**Whole-body proteome of Ramazzottius varieornatus after desiccation and 1 h rehydration compared with hydrated animals**

Adult Ramazzottius varieornatus tardigrades were dried at controlled humidity until they formed the contracted 'tun' state, held fully desiccated, then revived in water for one hour. Their whole-body proteome was compared with that of animals kept hydrated throughout. The question is how the tardigrade proteome is kept intact through drying and what shifts during early recovery.

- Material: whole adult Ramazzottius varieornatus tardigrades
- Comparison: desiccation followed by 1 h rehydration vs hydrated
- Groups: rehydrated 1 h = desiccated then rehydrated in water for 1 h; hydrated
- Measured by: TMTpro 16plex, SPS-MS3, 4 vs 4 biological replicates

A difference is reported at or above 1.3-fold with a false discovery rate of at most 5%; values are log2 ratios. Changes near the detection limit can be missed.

Of 4326 proteins compared, 3 were higher and none lower in “rehydrated 1 h” than in “hydrated”.

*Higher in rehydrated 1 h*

| gene | protein name | log2 ratio | consistent replicates |
| --- | --- | --- | --- |
| RvY_03243 | RRM domain-containing protein | +1.0 | 4/4 |
| RvY_10535 | UDP-glucuronosyltransferase | +0.7 | 4/4 |
| RvY_18757 | Spliceosome-associated protein CWC27 homolog | +0.6 | 4/4 |

Very few proteins change detectably between revived and never-dried animals, and those that do change only modestly. The proteins higher after rehydration include an RRM-domain RNA-binding protein, a homolog of the spliceosome-associated protein CWC27, and a UDP-glucuronosyltransferase.